**Rattus norvegicus SH2B adapter protein 2 (Sh2b2) [Q9Z200]**

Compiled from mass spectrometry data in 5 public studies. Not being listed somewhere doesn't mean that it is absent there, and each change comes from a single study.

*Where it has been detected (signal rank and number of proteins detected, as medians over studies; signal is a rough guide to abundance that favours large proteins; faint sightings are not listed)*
  INS-1E cells; no. 1900 of 10000 (1 study)
  spinal cord; no. 2800 of 6000 (2 studies, 2600 to 3000)
  NR8383 cells; no. 3800 of 6000 (1 study)

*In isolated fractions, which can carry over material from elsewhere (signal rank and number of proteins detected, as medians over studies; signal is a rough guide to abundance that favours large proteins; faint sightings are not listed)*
  INS-1E cells, cytoplasm; no. 1200 of 6800 (1 study)

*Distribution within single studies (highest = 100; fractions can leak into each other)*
  fractions of INS-1E cells: cytoplasm 100, whole 40, membranes 30

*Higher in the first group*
  hippocampus of 8.5-month-old male rats; NHE6 knockout vs wild type: 1.3-fold (n=7)
  rat alveolar macrophage NR8383 cells; iE-DAP with CDX vs iE-DAP alone: 1.6-fold (n=4)

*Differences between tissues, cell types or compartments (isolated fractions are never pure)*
  Rattus norvegicus INS-1E cells; cytoplasm vs total lysate: 1.8-fold higher (n=3)
  Rattus norvegicus INS-1E cells; membrane fraction vs total lysate: 1.6-fold lower (n=3)